== Protein content of Streptomyces rimosus mycelium at 15 h of submerged growth [1-278 of 3347] ==

Mycelium of the wild-type oxytetracycline producer Streptomyces rimosus ATCC 10970 (G7) was grown in shaken flasks of TSM5, a glucose and soya peptone medium optimised for antibiotic production. It was harvested at about 15 h, during the exponential phase when a transient growth arrest occurs and oxytetracycline synthesis begins. Total protein was extracted from washed mycelia, digested, dimethyl-labelled and quantified.

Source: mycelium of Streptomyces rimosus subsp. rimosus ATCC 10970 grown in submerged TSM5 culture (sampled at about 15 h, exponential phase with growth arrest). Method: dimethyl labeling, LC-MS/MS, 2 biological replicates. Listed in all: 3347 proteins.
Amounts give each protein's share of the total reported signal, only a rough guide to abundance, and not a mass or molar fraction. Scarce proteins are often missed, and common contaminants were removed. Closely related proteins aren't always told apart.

rank,id,name,amount (ppm)
1,tuf,elongation factor Tu,28000
2,groL,chaperonin GroEL,20000
3,gap,type I glyceraldehyde-3-phosphate dehydrogenase,13000
4,fusA,elongation factor G,12000
5,rplL,50S ribosomal protein L7/L12,12000
6,rpsA,30S ribosomal protein S1,12000
7,CP048261.1_prot_QST85999.1_3684,DNA-directed RNA polymerase subunit beta,12000
8,acnA,aconitate hydratase AcnA,11000
9,CP048261.1_prot_QST83519.1_5547,F0F1 ATP synthase subunit alpha,11000
10,atpD,F0F1 ATP synthase subunit beta,9300
11,rpsB,30S ribosomal protein S2,9000
12,CP048261.1_prot_QST83785.1_5848,elongation factor Ts,8800
13,CP048261.1_prot_QST83868.1_5941,polyribonucleotide nucleotidyltransferase,8600
14,CP048261.1_prot_QST81368.1_3057,integration host factor,7900
15,CP048261.1_prot_QST80002.1_1448,NADP-dependent isocitrate dehydrogenase,7800
16,CP048261.1_prot_QST81112.1_2754,trigger factor,7700
17,rpoB,DNA-directed RNA polymerase subunit beta,7700
18,rpsI,30S ribosomal protein S9,7600
19,glnA,type I glutamate--ammonia ligase,7600
20,dnaK,molecular chaperone DnaK,7600
21,rplB,50S ribosomal protein L2,7600
22,rplC,50S ribosomal protein L3,7500
23,rplA,50S ribosomal protein L1,7200
24,pstS,phosphate ABC transporter substrate-binding protein PstS,6500
25,rplQ,50S ribosomal protein L17,6500
26,CP048261.1_prot_QST83048.1_4993,malate dehydrogenase,6400
27,eno,phosphopyruvate hydratase,6000
28,rpsG,30S ribosomal protein S7,5900
29,CP048261.1_prot_QST83887.1_5960,DNA starvation/stationary phase protection protein,5800
30,CP048261.1_prot_QST81879.1_3644,DNA-directed RNA polymerase subunit alpha,5800
31,lpdA,dihydrolipoyl dehydrogenase,5700
32,CP048261.1_prot_QST81854.1_3615,co-chaperone GroES,5700
33,CP048261.1_prot_QST82750.1_4653,ATP-dependent Clp protease ATP-binding subunit,5700
34,rplF,50S ribosomal protein L6,5700
35,rplE,50S ribosomal protein L5,5600
36,CP048261.1_prot_QST80396.1_1906,phosphoglycerate kinase,5500
37,CP048261.1_prot_QST83466.1_5479,,5400
38,CP048261.1_prot_QST83684.1_5733,phosphoglycerate dehydrogenase,5400
39,sucB,"2-oxoglutarate dehydrogenase, E2 component, dihydrolipoamide succinyltransferase",5400
40,pflB,formate C-acetyltransferase,5300
41,sucC,ADP-forming succinate--CoA ligase subunit beta,5000
42,rplI,50S ribosomal protein L9,5000
43,rplR,50S ribosomal protein L18,4700
44,rplJ,50S ribosomal protein L10,4700
45,rpsM,30S ribosomal protein S13,4600
46,CP048261.1_prot_QST80921.1_2518,TerD family protein,4600
47,rpsD,30S ribosomal protein S4,4500
48,tal,transaldolase,4400
49,rplT,50S ribosomal protein L20,4400
50,CP048261.1_prot_QST80387.1_1896,transketolase,4300
51,rpsP,30S ribosomal protein S16,4300
52,rpsC,30S ribosomal protein S3,4200
53,rpsS,30S ribosomal protein S19,4100
54,CP048261.1_prot_QST86127.1_4824,extracellular solute-binding protein,4100
55,rpsE,30S ribosomal protein S5,4000
56,pgi,glucose-6-phosphate isomerase,4000
57,pyk,pyruvate kinase,3900
58,fbaA,class II fructose-bisphosphate aldolase,3900
59,rplM,50S ribosomal protein L13,3900
60,infB,translation initiation factor IF-2,3900
61,CP048261.1_prot_QST83927.1_6008,vitamin B12-dependent ribonucleotide reductase,3700
62,CP048261.1_prot_QST82894.1_4816,TerD family protein,3600
63,rplX,50S ribosomal protein L24,3600
64,pruA,L-glutamate gamma-semialdehyde dehydrogenase,3500
65,rpsH,30S ribosomal protein S8,3500
66,ppc,phosphoenolpyruvate carboxylase,3400
67,rpsF,30S ribosomal protein S6,3400
68,rpsQ,30S ribosomal protein S17,3300
69,CP048261.1_prot_QST81428.1_3124,adenosylhomocysteinase,3300
70,rplW,50S ribosomal protein L23,3300
71,rplO,50S ribosomal protein L15,3200
72,CP048261.1_prot_QST82343.1_4180,inositol-3-phosphate synthase,3200
73,rpsO,30S ribosomal protein S15,3200
74,rplD,50S ribosomal protein L4,3100
75,CP048261.1_prot_QST81208.1_2870,citrate synthase,3100
76,aceE,"pyruvate dehydrogenase (acetyl-transferring), homodimeric type",3100
77,phoU,phosphate signaling complex protein PhoU,3000
78,ald,alanine dehydrogenase,3000
79,CP048261.1_prot_QST83508.1_5533,transcription termination factor Rho,2800
80,CP048261.1_prot_QST85892.1_2753,ATP-dependent Clp protease proteolytic subunit,2800
81,CP048261.1_prot_QST83728.1_5781,HU family DNA-binding protein,2700
82,CP048261.1_prot_QST83079.1_5030,serine hydroxymethyltransferase,2700
83,CP048261.1_prot_QST79894.1_1324,methionine adenosyltransferase,2700
84,ptsP,phosphoenolpyruvate--protein phosphotransferase,2700
85,CP048261.1_prot_QST82434.1_4284,aminopeptidase P family protein,2600
86,CP048261.1_prot_QST83518.1_5546,F0F1 ATP synthase subunit delta,2600
87,gyrA,DNA gyrase subunit A,2600
88,CP048261.1_prot_QST83094.1_5050,succinate dehydrogenase flavoprotein subunit,2400
89,CP048261.1_prot_QST81985.1_3762,cold-shock protein,2400
90,purL,phosphoribosylformylglycinamidine synthase subunit PurL,2400
91,CP048261.1_prot_QST81111.1_2752,ATP-dependent Clp protease proteolytic subunit,2300
92,rplV,50S ribosomal protein L22,2300
93,ettA,energy-dependent translational throttle protein EttA,2300
94,CP048261.1_prot_QST83520.1_5548,F0F1 ATP synthase subunit gamma,2300
95,CP048261.1_prot_QST83231.1_5212,peroxiredoxin,2200
96,guaB,IMP dehydrogenase,2200
97,CP048261.1_prot_QST81538.1_3250,50S ribosomal protein L25/general stress protein Ctc,2200
98,CP048261.1_prot_QST81107.1_2748,valine--tRNA ligase,2200
99,CP048261.1_prot_QST83517.1_5545,F0F1 ATP synthase subunit B,2200
100,CP048261.1_prot_QST83333.1_5328,DUF3107 domain-containing protein,2100
101,sucD,succinate--CoA ligase subunit alpha,2100
102,CP048261.1_prot_QST81899.1_3664,50S ribosomal protein L29,2100
103,CP048261.1_prot_QST79420.1_766,adenylosuccinate lyase,2100
104,rplS,50S ribosomal protein L19,2100
105,CP048261.1_prot_QST83712.1_5764,glutamate--tRNA ligase,2100
106,rpsJ,30S ribosomal protein S10,2000
107,rpsR,30S ribosomal protein S18,2000
108,gabT,4-aminobutyrate--2-oxoglutarate transaminase,2000
109,CP048261.1_prot_QST83633.1_5674,serine hydroxymethyltransferase,2000
110,CP048261.1_prot_QST83330.1_5325,DEAD/DEAH box helicase,2000
111,CP048261.1_prot_QST82310.1_4146,peptidylprolyl isomerase,2000
112,aspS,aspartate--tRNA ligase,2000
113,CP048261.1_prot_QST81093.1_2730,ribonuclease E/G,2000
114,pdxS,pyridoxal 5-phosphate synthase lyase subunit PdxS,2000
115,rplP,50S ribosomal protein L16,1900
116,typA,translational GTPase TypA,1900
117,rplN,50S ribosomal protein L14,1900
118,pepN,aminopeptidase N,1900
119,CP048261.1_prot_QST80719.1_2289,peptidylprolyl isomerase,1900
120,CP048261.1_prot_QST82748.1_4651,Lsr2 family protein,1800
121,gyrB,DNA topoisomerase (ATP-hydrolyzing) subunit B,1800
122,purH,bifunctional phosphoribosylaminoimidazolecarboxamide formyltransferase/IMP cyclohydrolase,1800
123,CP048261.1_prot_QST82577.1_4454,aspartate kinase,1800
124,CP048261.1_prot_QST81839.1_3599,GuaB3 family IMP dehydrogenase-related protein,1800
125,CP048261.1_prot_QST86188.1_5369,COG1615 family transporter,1800
126,CP048261.1_prot_QST82430.1_4280,YcnI family protein,1800
127,CP048261.1_prot_QST81126.1_2771,superoxide dismutase,1700
128,CP048261.1_prot_QST81916.1_3682,30S ribosomal protein S12,1700
129,rplU,50S ribosomal protein L21,1700
130,CP048261.1_prot_QST81022.1_2647,glycine--tRNA ligase,1700
131,CP048261.1_prot_QST82802.1_4712,phosphate ABC transporter ATP-binding protein,1700
132,gatB,Asp-tRNA(Asn)/Glu-tRNA(Gln) amidotransferase subunit GatB,1700
133,CP048261.1_prot_QST79660.1_1051,NTP transferase domain-containing protein,1700
134,CP048261.1_prot_QST80517.1_2048,thioredoxin domain-containing protein,1700
135,ftsZ,cell division protein FtsZ,1700
136,CP048261.1_prot_QST82808.1_4719,hypothetical protein,1700
137,CP048261.1_prot_QST82838.1_4750,sulfurtransferase,1700
138,CP048261.1_prot_QST82871.1_4788,phosphoglyceromutase,1700
139,gltB,glutamate synthase large subunit,1700
140,rplK,50S ribosomal protein L11,1600
141,alaS,alanine--tRNA ligase,1600
142,glmS,glutamine--fructose-6-phosphate transaminase (isomerizing),1600
143,CP048261.1_prot_QST80389.1_1898,glucose-6-phosphate dehydrogenase,1600
144,sufC,Fe-S cluster assembly ATPase SufC,1600
145,dapD,"2,3,4,5-tetrahydropyridine-2,6-dicarboxylate N-succinyltransferase",1600
146,CP048261.1_prot_QST81924.1_3693,pyridoxal phosphate-dependent aminotransferase,1600
147,CP048261.1_prot_QST83180.1_5149,cystathionine gamma-synthase,1600
148,CP048261.1_prot_QST80395.1_1905,triose-phosphate isomerase,1600
149,CP048261.1_prot_QST81409.1_3100,NAD-glutamate dehydrogenase,1600
150,CP048261.1_prot_QST82716.1_4614,ATP-dependent zinc metalloprotease FtsH,1500
151,CP048261.1_prot_QST81074.1_2708,leucine--tRNA ligase,1500
152,CP048261.1_prot_QST85727.1_1482,translation initiation factor IF-3,1500
153,cobN,cobaltochelatase subunit CobN,1500
154,frr,ribosome recycling factor,1500
155,CP048261.1_prot_QST83365.1_5363,zinc-dependent metalloprotease,1500
156,secA,preprotein translocase subunit SecA,1500
157,CP048261.1_prot_QST83575.1_5607,acetate kinase,1500
158,gatA,Asp-tRNA(Asn)/Glu-tRNA(Gln) amidotransferase subunit GatA,1500
159,purQ,phosphoribosylformylglycinamidine synthase subunit PurQ,1500
160,CP048261.1_prot_QST83834.1_5902,proline--tRNA ligase,1500
161,CP048261.1_prot_QST83274.1_5261,ABC transporter substrate-binding protein,1500
162,CP048261.1_prot_QST80027.1_1476,phenylalanine--tRNA ligase subunit beta,1500
163,CP048261.1_prot_QST81053.1_2682,OsmC family protein,1500
164,CP048261.1_prot_QST82131.1_3939,adenylosuccinate synthase,1500
165,trxB,thioredoxin-disulfide reductase,1400
166,CP048261.1_prot_QST81537.1_3249,ribose-phosphate diphosphokinase,1400
167,CP048261.1_prot_QST79585.1_962,catalase,1400
168,CP048261.1_prot_QST79897.1_1328,integration host factor,1400
169,CP048261.1_prot_QST83825.1_5892,aldehyde dehydrogenase family protein,1400
170,sufB,Fe-S cluster assembly protein SufB,1400
171,ilvC,ketol-acid reductoisomerase,1400
172,nusG,transcription termination/antitermination protein NusG,1300
173,CP048261.1_prot_QST83154.1_5120,ATP-grasp domain-containing protein,1300
174,rpsT,30S ribosomal protein S20,1300
175,argS,arginine--tRNA ligase,1300
176,CP048261.1_prot_QST83126.1_5086,thymidine phosphorylase,1300
177,CP048261.1_prot_QST83230.1_5211,alkyl hydroperoxide reductase,1300
178,CP048261.1_prot_QST80922.1_2519,peroxiredoxin,1300
179,gnd,decarboxylating 6-phosphogluconate dehydrogenase,1300
180,ndk,nucleoside-diphosphate kinase,1200
181,CP048261.1_prot_QST80592.1_2132,Rieske 2Fe-2S domain-containing protein,1200
182,CP048261.1_prot_QST83876.1_5949,ribonuclease J,1200
183,CP048261.1_prot_QST80623.1_2169,leucyl aminopeptidase,1200
184,CP048261.1_prot_QST80245.1_1734,CTP synthase,1200
185,argG,argininosuccinate synthase,1200
186,carB,carbamoyl-phosphate synthase large subunit,1200
187,glmU,bifunctional UDP-N-acetylglucosamine diphosphorylase/glucosamine-1-phosphate N-acetyltransferase GlmU,1200
188,CP048261.1_prot_QST84173.1_6303,chlorite dismutase family protein,1100
189,CP048261.1_prot_QST82227.1_4050,methionine--tRNA ligase,1100
190,bldD,transcriptional regulator BldD,1100
191,CP048261.1_prot_QST82031.1_3821,lysine--tRNA ligase,1100
192,argH,argininosuccinate lyase,1100
193,rpsK,30S ribosomal protein S11,1100
194,clpB,ATP-dependent chaperone ClpB,1100
195,pta,phosphate acetyltransferase,1100
196,CP048261.1_prot_QST81932.1_3701,YajQ family cyclic di-GMP-binding protein,1100
197,CP048261.1_prot_QST80938.1_2540,beta-ketoacyl-,1100
198,CP048261.1_prot_QST82348.1_4185,aminoacyltransferase,1100
199,gcvP,aminomethyl-transferring glycine dehydrogenase,1100
200,CP048261.1_prot_QST81885.1_3650,adenylate kinase,1100
201,rpmA,50S ribosomal protein L27,1100
202,CP048261.1_prot_QST81947.1_3721,2-oxoacid:acceptor oxidoreductase subunit alpha,1100
203,rpmH,50S ribosomal protein L34,1000
204,galE,UDP-glucose 4-epimerase GalE,1000
205,guaA,glutamine-hydrolyzing GMP synthase,1000
206,CP048261.1_prot_QST82877.1_4796,CarD family transcriptional regulator,1000
207,CP048261.1_prot_QST81495.1_3203,cystathionine beta-synthase,1000
208,CP048261.1_prot_QST79837.1_1262,electron transfer flavoprotein subunit alpha/FixB family protein,1000
209,CP048261.1_prot_QST86265.1_6044,insulinase family protein,1000
210,murA,UDP-N-acetylglucosamine 1-carboxyvinyltransferase,1000
211,CP048261.1_prot_QST83909.1_5987,cold-shock protein,1000
212,rpmI,50S ribosomal protein L35,1000
213,CP048261.1_prot_QST84193.1_6329,type 1 glutamine amidotransferase,980
214,CP048261.1_prot_QST83874.1_5947,FAD-dependent thymidylate synthase,970
215,CP048261.1_prot_QST83247.1_5229,fumarate hydratase,950
216,CP048261.1_prot_QST83945.1_6027,RNA polymerase sigma factor,950
217,polA,DNA polymerase I,950
218,purS,phosphoribosylformylglycinamidine synthase subunit PurS,940
219,ffh,signal recognition particle protein,940
220,CP048261.1_prot_QST79473.1_830,nitrate reductase subunit alpha,930
221,sufD,Fe-S cluster assembly protein SufD,930
222,CP048261.1_prot_QST86266.1_6043,insulinase family protein,920
223,CP048261.1_prot_QST79845.1_1270,hypothetical protein,920
224,CP048261.1_prot_QST81085.1_2721,M48 family metallopeptidase,920
225,prfB,peptide chain release factor 2,920
226,topA,type I DNA topoisomerase,910
227,CP048261.1_prot_QST83577.1_5609,6-phosphofructokinase,910
228,CP048261.1_prot_QST80565.1_2101,3-deoxy-7-phosphoheptulonate synthase class II,890
229,CP048261.1_prot_QST80527.1_2058,isoleucine--tRNA ligase,890
230,coxB,cytochrome c oxidase subunit II,880
231,CP048261.1_prot_QST82329.1_4166,AAA family ATPase,870
232,CP048261.1_prot_QST81434.1_3130,phosphomannomutase/phosphoglucomutase,860
233,CP048261.1_prot_QST83797.1_5862,gamma-aminobutyraldehyde dehydrogenase,850
234,CP048261.1_prot_QST83506.1_5531,threonine synthase,850
235,CP048261.1_prot_QST86103.1_4609,inorganic diphosphatase,850
236,CP048261.1_prot_QST84494.1_6680,aldo/keto reductase,840
237,atpE,ATP synthase F0 subunit C,840
238,CP048261.1_prot_QST82621.1_4509,RidA family protein,830
239,CP048261.1_prot_QST83389.1_5390,ribonucleotide-diphosphate reductase subunit beta,830
240,CP048261.1_prot_QST83980.1_6068,DUF3710 domain-containing protein,830
241,CP048261.1_prot_QST79967.1_1407,ABC transporter substrate-binding protein,820
242,fabI,enoyl-ACP reductase FabI,820
243,CP048261.1_prot_QST81513.1_3221,NAD(P)/FAD-dependent oxidoreductase,810
244,CP048261.1_prot_QST80072.1_1524,tRNA (adenine-N1)-methyltransferase,810
245,CP048261.1_prot_QST79943.1_1382,threonine--tRNA ligase,810
246,dapA,4-hydroxy-tetrahydrodipicolinate synthase,810
247,opcA,glucose-6-phosphate dehydrogenase assembly protein OpcA,800
248,CP048261.1_prot_QST83041.1_4986,bifunctional methylenetetrahydrofolate dehydrogenase/methenyltetrahydrofolate cyclohydrolase,800
249,efp,elongation factor P,800
250,CP048261.1_prot_QST81369.1_3058,NAD-dependent malic enzyme,790
251,CP048261.1_prot_QST80890.1_2480,universal stress protein,790
252,CP048261.1_prot_QST79925.1_1360,DUF349 domain-containing protein,790
253,CP048261.1_prot_QST81872.1_3636,phosphoglucosamine mutase,790
254,CP048261.1_prot_QST81132.1_2777,aspartate-semialdehyde dehydrogenase,770
255,rpmG,50S ribosomal protein L33,760
256,CP048261.1_prot_QST80601.1_2141,carbohydrate kinase family protein,760
257,CP048261.1_prot_QST80905.1_2497,ABC transporter substrate-binding protein,760
258,CP048261.1_prot_QST79433.1_780,DUF885 domain-containing protein,760
259,serC,phosphoserine transaminase,760
260,CP048261.1_prot_QST80988.1_2604,general stress protein,760
261,CP048261.1_prot_QST79817.1_1238,dipeptidase,750
262,CP048261.1_prot_QST79838.1_1263,electron transfer flavoprotein subunit beta/FixA family protein,740
263,CP048261.1_prot_QST82351.1_4188,single-stranded DNA-binding protein,740
264,CP048261.1_prot_QST82321.1_4158,DNA polymerase III subunit beta,740
265,CP048261.1_prot_QST81401.1_3092,bifunctional glycosyltransferase family 2 protein/CDP-glycerol:glycerophosphate glycerophosphotransferase,740
266,CP048261.1_prot_QST83093.1_5049,succinate dehydrogenase iron-sulfur subunit,740
267,CP048262.1_prot_QST86578.1_60,amino acid adenylation domain-containing protein,730
268,nirD,nitrite reductase small subunit NirD,730
269,ispG,flavodoxin-dependent (E)-4-hydroxy-3-methylbut-2-enyl-diphosphate synthase,730
270,nusA,transcription termination/antitermination protein NusA,720
271,CP048261.1_prot_QST82102.1_3904,amidophosphoribosyltransferase,710
272,CP048261.1_prot_QST83121.1_5078,N-acetylneuraminate synthase,710
273,CP048261.1_prot_QST80936.1_2538,ketoacyl-ACP synthase III,710
274,CP048261.1_prot_QST80082.1_1535,glycerol-3-phosphate dehydrogenase/oxidase,710
275,CP048261.1_prot_QST79878.1_1307,GuaB1 family IMP dehydrogenase-related protein,700
276,CP048261.1_prot_QST80569.1_2105,2-hydroxyacid dehydrogenase,700
277,CP048261.1_prot_QST82589.1_4468,response regulator transcription factor,700
278,CP048261.1_prot_QST80277.1_1770,ABC transporter ATP-binding protein,690

Translation elongation factors (EF-Tu, EF-G, EF-Ts), the GroEL chaperonin and many ribosomal proteins rank near the top, as expected for actively growing bacteria. Glycolytic and citric acid cycle enzymes such as GAPDH, aconitase, isocitrate dehydrogenase and malate dehydrogenase are also prominent. The phosphate-binding transporter component PstS and a Dps-type starvation protection protein are among the more abundant proteins. Values are each protein's share of the total measured protein signal, not absolute amounts.